**KCTD4 – BTB/POZ domain-containing protein KCTD4, Homo sapiens**

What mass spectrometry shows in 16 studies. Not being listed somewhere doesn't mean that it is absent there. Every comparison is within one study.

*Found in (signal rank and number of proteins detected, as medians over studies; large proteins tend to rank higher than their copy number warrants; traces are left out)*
  stratum corneum: #1400 of 3500 (1 study)
  dentate gyrus: #1700 of 4900 (1 study)
  organotypic epidermis: #2100 of 6700 (1 study)
  CA1 region of hippocampus: #2200 of 5300 (1 study)
  perirhinal cortex: #2500 of 4900 (1 study)
  glioma stem cells: #3200 of 7000 (1 study)
  hippocampal graft (Homo sapiens with Mus musculus): #3500 of 7600 (1 study)
  hippocampus: #3300 of 5300 (1 study)
  articular chondrocytes: #3900 of 7200 (1 study)
  U-87 MG cells: #4200 of 7900 (2 studies, 3600 to 4900)
  entorhinal cortex: #3400 of 4800 (1 study)
  white matter: #4400 of 6900 (1 study)
  skin organoid epidermis: #4500 of 7100 (1 study)
  ARPE-19 cells: #5200 of 8300 (1 study)
  kidney tubular epithelial cells: #6100 of 9200 (1 study)

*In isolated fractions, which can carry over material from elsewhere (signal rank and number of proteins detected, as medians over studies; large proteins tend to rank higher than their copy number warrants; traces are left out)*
  retinal pigment epithelium, mitochondria-enriched fraction: #930 of 4100 (1 study)

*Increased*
  skin tape strips from adults with moderate-to-severe atopic dermatitis, abrocitinib arm | abrocitinib 4 weeks vs before treatment, lesional skin | 1.7× (n=11)

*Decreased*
  patient-derived GNS166 glioma stem cells cultured as adherent neural stem cell cultures | 5 µM FRB56 vs untreated | 2.1× (n=4)
  human HMC3 microglial cells | Torin2 (24 h) vs DMSO | 2.3× (n=3)